Title: ATP-dependent RNA helicase mak5 (mak5) in Schizosaccharomyces pombe

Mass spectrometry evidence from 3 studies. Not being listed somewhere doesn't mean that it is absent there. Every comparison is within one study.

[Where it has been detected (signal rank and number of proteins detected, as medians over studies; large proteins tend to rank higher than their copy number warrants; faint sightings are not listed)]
- cultured cells	no. 1300 of 3600 (1 study)

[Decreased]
- phosphate-free medium for 4 h vs before starvation — Schizosaccharomyces pombe whole-cell lysates — 1.5-fold
- phosphate-free medium for 8 h vs before starvation — Schizosaccharomyces pombe whole-cell lysates — 2.1-fold
- phosphate-free medium for 12 h vs before starvation — Schizosaccharomyces pombe whole-cell lysates — 2.2-fold
- phosphate-free medium for 24 h vs before starvation — Schizosaccharomyces pombe whole-cell lysates — 2.3-fold
- phosphate starvation for 12 h vs phosphate-replete medium — culture medium of Schizosaccharomyces pombe cells grown in defined synthetic medium for 12 h — 2.4-fold (n=3)